# E2 ubiquitin-conjugating enzyme (MGAL_10B004795) in Mytilus galloprovincialis [A0A8B6HL49]

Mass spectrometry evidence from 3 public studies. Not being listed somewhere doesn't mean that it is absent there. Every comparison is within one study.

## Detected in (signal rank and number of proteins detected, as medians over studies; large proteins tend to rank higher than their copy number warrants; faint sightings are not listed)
* gill; rank 580 of 3600 (1 study)
* hemocytes; rank 340 of 1100 (1 study)
* oocytes; rank 1100 of 2700 (1 study)